Intracellular metabolites in human BT-474 breast cancer cells after 0.1 mM dimethylmalonate for 24 h

Dimethylmalonate is a cell-permeable ester of malonate. Inside cells, esterases release free malonate, a competitive inhibitor of succinate dehydrogenase (respiratory complex II). HER2-positive BT-474 breast cancer cells were exposed to the lowest dose of the series for 24 h and compared with vehicle-treated cells, using a targeted LC-MS/MS panel of polar metabolites.

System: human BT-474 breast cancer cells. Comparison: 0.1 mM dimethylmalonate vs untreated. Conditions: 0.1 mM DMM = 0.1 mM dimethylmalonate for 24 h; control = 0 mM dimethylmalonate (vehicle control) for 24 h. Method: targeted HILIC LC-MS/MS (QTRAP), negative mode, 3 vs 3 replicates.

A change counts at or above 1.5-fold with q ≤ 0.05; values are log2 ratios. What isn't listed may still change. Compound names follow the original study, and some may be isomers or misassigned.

Of 74 compounds tested, 1 was higher and none lower in “0.1 mM DMM” than in “control”.

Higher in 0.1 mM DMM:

| compound | log2 ratio | same direction in |
| --- | --- | --- |
| Malonic acid | +2.0 | 3/3 |

Even at this low dose, intracellular malonate rises, showing that the ester is taken up and hydrolysed.